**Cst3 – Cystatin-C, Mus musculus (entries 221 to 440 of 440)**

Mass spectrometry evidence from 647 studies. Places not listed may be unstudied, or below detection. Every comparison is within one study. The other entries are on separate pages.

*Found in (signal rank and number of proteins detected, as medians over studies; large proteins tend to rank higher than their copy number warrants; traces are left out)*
* blood progenitor cells  #4200 of 8300 (1 study)
* mini-oocytes  #3600 of 6000 (1 study)
* CD8+ T cells  #3800 of 6700 (9 studies, middle half 2600 to 4300)
* pancreatic epithelial cells  #3500 of 5400 (1 study)
* cytotoxic T cells  #3800 of 6400 (2 studies, 3700 to 3900)
* embryonic cerebral cortex  #3700 of 6200 (2 studies, 3400 to 4000)
* Hepa 1-6 cells  #4200 of 7800 (1 study)
* AML cells  #3600 of 5600 (1 study)
* posterior presomitic mesoderm  #4100 of 7400 (1 study)
* head  #3700 of 5800 (1 study)
* round spermatids  #3800 of 6100 (2 studies, 3000 to 4600)
* spinal cord neural stem cells  #3600 of 5400 (1 study)
* preosteoclasts  #3700 of 5600 (1 study)
* B16-F10 cells  #4200 of 7400 (1 study)
* mIMCD3 cells  #3700 of 5400 (1 study)
* colon epithelium (Mus musculus with Citrobacter rodentium)  #4100 of 6300 (1 study)
* N9 microglia  #4300 of 6300 (1 study)
* ML-1 cells  #4600 of 7000 (1 study)
* anterior presomitic mesoderm  #4800 of 7500 (1 study)
* somites  #5000 of 7500 (1 study)
* embryo head  #5000 of 7400 (1 study)

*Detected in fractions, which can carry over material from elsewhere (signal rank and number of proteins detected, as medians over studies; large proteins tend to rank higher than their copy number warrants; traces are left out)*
* cortical cultures, culture medium  #3 of 2500 (1 study)
* cerebrospinal fluid, depleted of abundant proteins  #1 of 220 (1 study)
* astrocytes, culture medium  #19 of 3400 (1 study)
* embryonic fibroblasts, culture medium  #18 of 2300 (2 studies, 6 to 31)
* cortical cultures, culture medium (Mus musculus with Human alphaherpesvirus 1)  #32 of 2600 (1 study)
* pancreatic cancer cell lines, culture medium  #17 of 650 (1 study)
* reprogrammed hepatocytes, culture medium  #29 of 1700 (1 study)
* cancer-associated fibroblasts, culture medium  #44 of 3400 (1 study)
* 8661 pancreatic cancer cells, culture medium  #39 of 2600 (1 study)
* fibroblasts, culture medium  #38 of 1900 (2 studies, 34 to 41)
* dermal fibroblasts, culture medium  #20 of 510 (3 studies, 11 to 140)
* primary neurons, culture medium  #24 of 450 (2 studies, 15 to 33)
* Melan-a cells, culture medium  #33 of 850 (1 study)
* Tm1 cells, culture medium  #36 of 940 (1 study)
* blood serum, VLDL  #39 of 960 (1 study)
* 9091 pancreatic cancer cells, culture medium  #75 of 2700 (1 study)
* keratinocytes, culture medium  #27 of 330 (1 study)
* pancreatic cancer cells, culture medium  #83 of 2800 (1 study)
* MC38 cells, culture medium  #66 of 1800 (1 study)
* pancreatic islets, culture medium  #18 of 110 (1 study)
* cardiac fibroblasts, culture medium  #10 of 34 (1 study)
* bone marrow c-Kit+ cells, culture medium  #64 of 1000 (1 study)
* RAW264.7 cells, culture medium  #52 of 680 (1 study)
* prostate organoids, culture medium  #35 of 310 (1 study)
* blood serum, LDL  #43 of 400 (1 study)
* brain endothelial cells, culture medium  #97 of 2000 (1 study)
* RAW264.7 cells, extracellular vesicles  #81 of 930 (1 study)
* blood plasma, VLDL  #48 of 240 (1 study)
* 3T3-J2 fibroblasts, culture medium  #110 of 1100 (1 study)
* gonadal white adipocytes, culture medium  #270 of 6900 (1 study)
* C2C12 myotubes, culture medium  #120 of 1200 (1 study)
* spleen macrophages, culture medium  #76 of 280 (1 study)
* splenic dendritic cells, intracellular compartment  #190 of 1500 (1 study)
* brain microvessels, microvascular fragments  #510 of 9100 (1 study)
* primary hepatocytes, culture medium  #310 of 2900 (1 study)
* bone marrow neutrophils, neutrophil extracellular traps (Mus musculus with SFTS virus)  #380 of 4200 (1 study)
* bone marrow-derived macrophages, extracellular vesicles  #180 of 830 (1 study)
* brain, peptide fraction (molecular weight cut-off filtrate)  #160 of 630 (1 study)
* pancreas, peptide fraction (molecular weight cut-off filtrate)  #140 of 510 (1 study)
* RAW264.7 cells, phagosomes  #360 of 2800 (1 study)
* blood serum, HDL  #170 of 610 (1 study)
* bone marrow, membranes  #640 of 8500 (1 study)
* bone marrow-derived macrophages, culture medium  #260 of 1200 (1 study)
* brain, extracellular vesicles  #400 of 2400 (2 studies, 210 to 590)
* bone marrow-derived macrophages, phagosomes  #390 of 2100 (1 study)
* liver, membranes  #510 of 3500 (1 study)
* heart, membranes  #460 of 2700 (1 study)
* cerebral cortex, cytosol  #850 of 8200 (1 study)
* MIN6 cells, culture medium  #320 of 1100 (1 study)
* hippocampus, cytosol  #940 of 7800 (1 study)
* GT1-7 cells, mitochondria  #630 of 3400 (1 study)
* bone marrow neutrophils, neutrophil extracellular traps  #740 of 4600 (1 study)
* hippocampus, soluble fraction  #420 of 1500 (1 study)
* MH-S cells, extracellular vesicles  #810 of 4300 (1 study)
* frontal cortex, synaptosomes  #700 of 3000 (1 study)
* inferior colliculus, synaptosome-enriched P2 fraction  #880 of 4700 (1 study)
* GT1-7 cells, light organelle pellet  #800 of 3500 (1 study)
* striatum, synaptic membranes  #670 of 2400 (1 study)
* brain endothelial cells, extracellular vesicles  #1000 of 4900 (1 study)
* hippocampus, P2 membrane fraction  #840 of 2900 (1 study)
* hippocampus, synaptosomes  #1000 of 4000 (4 studies, 320 to 1600)
* skeletal muscle, soluble fraction  #910 of 3100 (1 study)
* cerebral cortex, synaptosomes  #1600 of 8100 (1 study)
* brain and spinal cord, myelin  #1200 of 4400 (1 study)
* kidney, nuclear extract  #1700 of 7200 (1 study)
* striatum, synaptosomes  #1900 of 7800 (1 study)
* bone marrow, cytoplasm  #2100 of 7300 (1 study)

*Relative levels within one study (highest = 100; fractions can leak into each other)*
* telencephalon 100, spleen 70, kidney 53, lung 52, down to heart 36
* blastocyst 100, MII oocytes 20, morula 20
* microglia 100, cultured microglia 7, BV-2 cells 3
* brain 100, kidney 46, liver 32
* brain 100, heart 90, skeletal muscle 71, stomach 47, down to liver 5
* fractions of 4T1 cells: motile vesicles 100, 2800 g pellet 41, blebbisomes 13, large extracellular vesicles 10, down to small extracellular vesicles 4

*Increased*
* low-quality vs standard-quality feeder layer, medium at 6 h [conditioned medium of lethally irradiated mouse 3T3-J2 fibroblast feeder cells]: 3.7x (n=3)
* low-quality vs standard-quality feeder layer, medium at 16 h [conditioned medium of lethally irradiated mouse 3T3-J2 fibroblast feeder cells]: 3.4x (n=3)
* Myc knockout vs control [splenic follicular B cells from mice, sorted and activated in culture with anti-IgM and IL-4 for 24 h]: 2.5x (n=3)
* high-fat diet vs normal chow diet [aorta arch of adult male Ldlr-/- mice]: 1.7x (n=5)
* high-fat diet vs regular chow diet, 6 months [aorta of Ldlr-deficient mice]: 4x (n=4)
* smooth muscle Srf knockout vs Cre-negative control [whole aorta of Srf-floxed mice treated with tamoxifen]: 2.3x (n=6)
* MYCi361 vs untreated, both activated [primary B cells from mouse lymph nodes]: 2.6x (n=3)
* quizartinib (24 h) vs untreated [mouse Ba/F3 cells expressing FLT3-ITD with the insertion in the juxtamembrane domain]: 1.6x (n=4)
* quizartinib (24 h) vs untreated [mouse Ba/F3 cells expressing FLT3-ITD with the insertion in the tyrosine kinase domain]: 2x (n=4)
* adenine-induced chronic kidney disease vs control diet, both vehicle-treated [blood serum of adult male C57BL/6JCrl mice]: 1.9x (n=5)
* Compound 27 Elovl1 inhibitor (5 days) vs vehicle [cytoplasmic fraction of bone marrow cells from INR leukemic mice co-cultured with bone marrow endothelial cells]: 1.9x (n=3)
* LPS plus dexamethasone vs LPS alone (24 h) [bone marrow-derived macrophages differentiated in vitro with M-CSF from C57BL/6J mice]: 1.7x (n=4)
* leukemia with heterozygous mutant IL7R vs control pro/pre-B cells [sorted CD45-intermediate B220-intermediate IgM-negative pro- and pre-B cell precursors from bone marrow of mice]: quantified only in IL7R het leukemia (n=3)
* mannose receptor knockout vs wild type, unchallenged [bronchoalveolar lavage fluid of mice]: 2.2x
* insulin (10 nM, 6 h) vs untreated [conditioned serum-free medium of differentiated C2C12 myotubes]: 2.9x (n=5)
* Acly shRNA knockdown vs control [mouse C3H10T1/2 cells]: 2.3x (n=3)
* CD3/CD28 activation for 48 h vs non-stimulated, empty vector [primary CD4+ T cells from mice transduced with an empty vector]: 1.8x (n=4)
* lysolecithin lesion at 7 dpi vs no injection [corpus callosum of mice]: 1.5x (n=4)
* ZNG1 mutant vs wild type, both with Beng50 [cultured mouse cells with mutant ZNG1 vs cultured mouse cells with wild-type ZNG1]: 5.7x (n=4)
* CYLD-deficient vs wild-type, day 3 of reprogramming [mouse embryonic fibroblasts and early iPSC colonies during reprogramming with Yamanaka factors]: 1.8x (n=3)
* CYLD-deficient vs wild-type, day 4 of reprogramming [mouse embryonic fibroblasts and early iPSC colonies during reprogramming with Yamanaka factors]: 1.5x (n=3)
* 6-AN/Cys@ZIF-8 (24 h) vs untreated [mouse Hepa1-6 hepatoma cells]: 2.1x (n=4)
* extracellular lipid IVa vs extracellular Kdo2-lipid A (1 ng/mL, 24 h) [immortalized bone-marrow-derived macrophages from mice]: 1.7x (n=3)
* Foxn1 overexpression vs GFP control, both in normoxia [cultured mouse keratinocytes co-cultured with dermal fibroblasts]: 2.1x
* Foxn1 overexpression vs GFP control, both in hypoxia [cultured mouse keratinocytes co-cultured with dermal fibroblasts]: 1.8x
* unilateral ureteral obstruction vs sham operation [kidney of adult mice]: 1.7x (n=5)
* ischemia-reperfusion injury vs sham, both on methionine-deprived diet [kidney of male mice]: 1.9x (n=3)
* K6W-Ub transgenic vs wild type, at postnatal day 1 [whole lenses of postnatal day 1 C57BL/6J mice]: 1.8x (n=3)
* AML1-ETO-driven vs MLL-AF9-driven leukemia [leukemia stem cell-enriched GFP+Kit+ bone marrow cells from mice transplanted with LSK cells transduced with an oncogene]: 2.4x (n=4)
* DEN-induced tumor vs saline-treated liver [mitochondria isolated from liver of adult C3H/HeJ mice]: 1.5x (n=8)
* DEN-induced tumor vs nontumor tissue of DEN-treated mice [mitochondria isolated from liver of adult C3H/HeJ mice]: 1.9x (n=9)
* CDAHFD vs regular chow [liver of mice]: 1.5x (n=6)
* CCl4 vs olive oil control [liver of male C57BL/6 mice]: 1.4x (n=3)
* hepatocyte-specific Atg7 knockout vs control [cytoplasmic fraction of livers from 3-month-old C57BL/6 mice]: 2x
* hepatocyte Atg7 knockout with p62 S351A vs control [cytoplasmic fraction of livers from 3-month-old C57BL/6 mice]: 1.8x
* osmotic stress (sucrose 450 mosm/L, 24 h) vs control medium, both mock transfected [mouse embryonic fibroblast (MEF) cells]: 2.7x (n=5)
* osmotic stress (sucrose 450 mosm/L, 24 h) vs control medium, both Bpgm knockdown [mouse embryonic fibroblast (MEF) cells]: 2.9x (n=5)
* bafilomycin A1 added to SBI-0206569 and SAR405 vs SBI-0206569 and SAR405 alone [mixed forebrain cultures from mouse]: 2.6x (n=5)
* bafilomycin A1 vs mock [MutuDC dendritic cell line from mouse]: 5.5x (n=3)
* P0 vs E17 [neocortex lysate of CD-1 mice]: 2.6x (n=3)
* valinomycin vs vehicle [mouse NIH-3T3 fibroblasts]: 2.8x (n=3)
* postnatal day 5 vs day 2 [oocytes isolated from mouse ovaries]: 4.3x (n=6)
* cerulein-induced acute pancreatitis vs sham [pancreas of mice]: 1.8x (n=6)
* round spermatids vs late diplotene spermatocytes [sorted male germ cells from mouse testis]: 3x (n=3)
* zileuton vs vehicle gel, both with imiquimod [back skin of adult mice]: 1.6x (n=6)
* cligosiban vs vehicle gel, both with imiquimod [back skin of adult mice]: 1.8x (n=6)
* anti-IL-17RA antibody vs vehicle gel, both with imiquimod [back skin of adult mice]: 1.7x (n=6)
* zygotene vs leptotene spermatocytes [sorted male germ cells from mouse testis]: 7.7x (n=3)
* early pachytene vs zygotene spermatocytes [sorted male germ cells from mouse testis]: 1.7x (n=3)
* fluvastatin pre-treatment vs none, both LPS + IL-4 in cholesterol-free medium [splenic B cells from adult C57BL/6J mice]: 3.6x (n=4)
* smooth muscle-specific LRP1 knockout vs wild type [superior mesenteric artery of 14-week-old mice]: 2.2x (n=4)
* aged vs young, in males [tear fluid of C57BL/6 mice]: 1.9x (n=11)
* proximal tubule megalin deletion vs Cre-negative control, before cardiac arrest and CPR [24 h urine collections from adult LRP2(fl/fl);apoE-Cre mice]: 23x (n=2)

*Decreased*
* 50 uM H2O2 for 6 h vs untreated [mouse 661W photoreceptor-derived cells]: 1.4x (n=3)
* 50 uM H2O2 for 12 h vs untreated [mouse 661W photoreceptor-derived cells]: 1.5x (n=3)
* day 15 vs day 13 [amniotic fluid of mouse fetuses]: 1.6x (n=3)
* angiotensin II infusion vs saline [aorta segments of adult male Apoe-/- mice]: 1.6x (n=48)
* activated vs naive [primary B cells from mouse lymph nodes]: 4.5x (n=3)
* LPS and IL-4 (24 h) vs naive [CD19+ B cells sorted from lymph nodes of adult C57BL/6 mice]: 14x (n=3)
* anti-CD40 (40 h) vs naive [B cells purified from lymph nodes of adult C57BL/6 mice]: 9.6x (n=3)
* anti-CD40 + IL-4 (40 h) vs naive [B cells purified from lymph nodes of adult C57BL/6 mice]: 14x (n=3)
* anti-IgM (40 h) vs naive [B cells purified from lymph nodes of adult C57BL/6 mice]: 3.5x (n=3)
* anti-IgM + anti-CD40 (40 h) vs naive [B cells purified from lymph nodes of adult C57BL/6 mice]: 2.9x (n=3); this study has 2 more such comparisons
* 1 µM angiotensin II vs control [small extracellular vesicles from mouse brain endothelial cells]: 1.6x (n=3)
* LPS (48 h) vs unchallenged, wild type mice [bronchoalveolar lavage fluid of mice]: 3x
* LPS (48 h) vs unchallenged, mannose receptor knockout mice [bronchoalveolar lavage fluid of mice]: 5.3x
* Psme3 siRNA vs control luciferase siRNA [mouse C2C12 myoblast cells]: 1.6x (n=2)
* CD3/CD28 stimulation for 48 h vs not stimulated, Foxk1 knockout [CD8+ T cells from wild-type mice]: 1.6x (n=4)
* pexidartinib (PLX3397) microglia depletion vs untreated control [cerebrospinal fluid of 3-month-old C57BL/6J mice]: 1.7x (n=9)
* neonatal vs normal-hearing adult [cochleae of male BALB/c mice vs cochleae of adult male BALB/c mice]: 1.7x (n=3)
* Usp30 knockout vs wild type, IL-2 maintained [in vitro activated cytotoxic T lymphocytes from mouse, maintained in IL-2]: 3.2x (n=4)
* Usp30 knockout vs wild type, both restimulated with anti-CD3 for 4.5 h [in vitro activated cytotoxic T lymphocytes from mouse, maintained in IL-2]: 2.2x (n=4)
* cycloheximide vs none, during 4.5 h anti-CD3 restimulation, wild type [in vitro activated cytotoxic T lymphocytes from mouse, maintained in IL-2]: 21x (n=4)
* doxycycline (4.5 h) vs untreated, both IL-2 maintained without restimulation [mouse cytotoxic T lymphocytes (CD8+ effector T cells) expanded in culture]: 1.6x (n=4)
* untreated culture for 12 h vs 0 h [cultured early preimplantation embryos of mice]: 5.1x (n=2)
* 200 nM halofuginone (5 h) vs untreated, in eIF2α S/S cells [mouse embryonic fibroblasts with wild-type eIF2α (S/S)]: 3.7x (n=2)
* 200 nM halofuginone (5 h) vs untreated, in eIF2α A/A cells [mouse embryonic fibroblasts with non-phosphorylatable eIF2α (S51A, A/A)]: 2.2x (n=2)
* Lonp1 siRNA knockdown (48 h) vs non-targeting siRNA [immortalized mouse embryonic fibroblasts]: quantified only in control (n=3)
* Clpp knockout plus Lonp1 knockdown vs control [immortalized mouse embryonic fibroblasts]: quantified only in control (n=3)
* epiblast-like cells (48 h differentiation) vs naive embryonic stem cells, both wild type [epiblast-like cells differentiated for 48 h from mouse J1 embryonic stem cells vs naive mouse J1 embryonic stem cells cultured in 2i/LIF]: 6.8x (n=3)
* Elp3 knockout vs control, both with 50 nM rapamycin [mouse EPP2 pancreatic cancer cells with doxycycline-induced Cas9]: 1.7x (n=5)
* 50 nM rapamycin (40 h) vs DMSO in Ctu1 knockout cells [mouse EPP2 pancreatic cancer cells with doxycycline-induced Cas9]: 1.5x (n=5)
* 50 nM rapamycin (40 h) vs DMSO in Elp3 knockout cells [mouse EPP2 pancreatic cancer cells with doxycycline-induced Cas9]: 1.5x (n=5)
* RDEB vs wild type, 3-4 weeks old [forepaws of mice]: 2.2x (n=3)
* medium from Atg7 knockout adipocytes vs medium from wild type adipocytes, both on high-fat diet [medium conditioned for 24 h by gonadal white adipose tissue adipocytes from high-fat-diet-fed mice]: 5.2x (n=4)
* LPS (24 h) vs untreated, in wild type cells [immortalized adult-derived mouse microglial (IMG) cells]: 2.6x (n=3)
* LPS (24 h) vs untreated, in Kdm5b knockout cells [immortalized adult-derived mouse microglial (IMG) cells]: 1.7x (n=3)
* LPS (200 ng/ml, 8 h) vs untreated [immortalized bone marrow-derived macrophages (iBMDMs) from mouse]: 1.7x (n=4)
* Pam3CSK4 (100 ng/mL, 6 h) vs untreated [immortalized bone-marrow-derived macrophages from mice]: 2.3x (n=3)
* extracellular Kdo2-lipid A (1 ng/mL, 24 h) vs untreated [immortalized bone-marrow-derived macrophages from mice]: 1.7x (n=3)
* Pam3CSK4 priming then transfected Kdo2-lipid A vs untreated [immortalized bone-marrow-derived macrophages from mice]: 2.2x (n=3)
* Pam3CSK4 priming then transfected lipid IVa vs untreated [immortalized bone-marrow-derived macrophages from mice]: 2x (n=3)
* Mycobacterium tuberculosis infection (MOI 5, 24 h) vs uninfected [J774.2 mouse macrophage cells]: 2x (n=3)
* late 1-cell embryo vs MII oocyte [mouse oocytes and preimplantation embryos]: quantified only in MII oocyte (n=3)
* NPLC0393 vs no NPLC0393, both with CCl4 [liver of male C57BL/6 mice]: 1.3x (n=3)
* 32 °C vs 37 °C, both in 350 mOsm/l medium [quiescent primary lung fibroblasts from mice, grown to confluence in culture]: 1.5x (n=2)
* Neisseria OMVs (50 µg/mL, 24 h) vs PBS [mouse macrophages in culture]: 2.5x (n=3)
* Ndufs4 knockout vs non-targeting control [allograft tumors of mouse melanoma cells grown in C57BL/6 mice]: 1.3x (n=4)
* APP NL-G-F knock-in vs wild type, 12 months old [CD11b-positive microglia isolated from cerebrum of mice]: 1.6x (n=3)
* 4F mini-oocytes (day 21) vs in vivo fully grown oocytes [oocyte-like cells (mini-oocytes) induced in culture from mouse embryonic stem cells vs fully grown oocytes collected from ovaries of mice]: 3.4x (n=3)
* CpG vs mock [MutuDC dendritic cell line from mouse]: 1.9x (n=3)
* valinomycin with oleic acid vs valinomycin alone [mouse NIH-3T3 fibroblasts]: 1.6x (n=3)
* beta-cell Atg7 knockout vs littermate control [islets of Langerhans from young adult mice]: 1.3x (n=3)
* siRNA knockdown vs negative control siRNA [cultured NG2-positive pericytes from mouse skin]: 3.5x (n=3)
* IFN-γ and LPS (24 h) vs untreated [mouse RAW264.7 macrophage cell line]: 2.3x (n=3, technical repeats)
* repeated LPS stimulation (LPS-tolerant) vs untreated [serum-free culture medium (secretome) of mouse RAW264.7 macrophages]: 13x (n=4)
* repeated LPS stimulation (LPS-tolerant) vs single LPS stimulation [serum-free culture medium (secretome) of mouse RAW264.7 macrophages]: 16x (n=4)
* Psmb7 knockout vs ROSA control knockout, both stimulated with LPS [RAW264.7-Dox-Cas9 mouse macrophage cells with Cas9 induced by doxycycline]: 1.6x (n=3)
* Mycobacterium abscessus infection vs uninfected [microvesicles isolated from culture medium of mouse RAW 264.7 macrophages]: 1.5x (n=3)
* early diplotene vs late pachytene spermatocytes [sorted male germ cells from mouse testis]: 2.1x (n=3)

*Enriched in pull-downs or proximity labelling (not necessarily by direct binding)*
* LysoTag (L+) lysosome IP vs control (L-) IP [lysosome immunoprecipitates from liver of adult mice]: 44x (n=3)
* biotin added vs no biotin, after yeast cell uptake [streptavidin pull-downs from mouse MuTuDC dendritic cells expressing TurboID-IRAP]: 7.5x (n=4)

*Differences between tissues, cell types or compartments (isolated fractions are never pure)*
* MoVes vs small EVs [extracellular vesicles from mouse 4T1 breast cancer cells]: 26x higher (n=3)
* MoVes vs large EVs [extracellular vesicles from mouse 4T1 breast cancer cells]: 8.5x higher (n=3)
* brain capillary fraction vs whole brain lysate [Mus musculus]: 2.8x lower (n=4)
* GFP-positive interneurons vs GFP-negative cells, both from sham mice [Mus musculus]: 2.7x lower (n=6)
* GFP-positive interneurons vs GFP-negative cells, both sham [Mus musculus]: 6.6x lower (n=6)
* kidney vs brain [Mus musculus]: 2.2x lower (n=2)
* kidney vs liver, ZT4 [Mus musculus nuclear extract]: quantified only in Kidney ZT4 (n=3)
* kidney vs liver, ZT7 [Mus musculus nuclear extract]: 7.2x higher (n=3)
* kidney vs liver, ZT10 [Mus musculus nuclear extract]: 3.3x higher (n=3)
* liver vs brain [Mus musculus]: 3.1x lower (n=2)
* lung vs kidney [Mus musculus]: quantified only in lung (n=3)
* lung vs liver, ZT7 [Mus musculus nuclear extract]: 4.3x higher (n=3)
* pDC vs cDC1 [Mus musculus]: 8.2x lower (n=4)
* telencephalon vs cerebellum [Mus musculus]: 2.4x higher (n=4)